== NADH dehydrogenase [ubiquinone] 1 beta subcomplex subunit 8, mitochondrial (NDUFB8) in Chlorocebus sabaeus ==

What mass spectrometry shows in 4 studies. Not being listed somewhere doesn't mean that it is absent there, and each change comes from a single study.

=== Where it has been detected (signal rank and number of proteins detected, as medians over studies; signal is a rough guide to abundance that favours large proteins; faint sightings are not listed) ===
  Vero E6 cells (Chlorocebus sabaeus with Severe acute respiratory syndrome coronavirus 2)	#1500 of 4400 (3 studies, 1100 to 2900)
  Vero E6 cells	#1800 of 5100 (2 studies, 620 to 3000)
  COS-7 cells	#3200 of 7900 (1 study)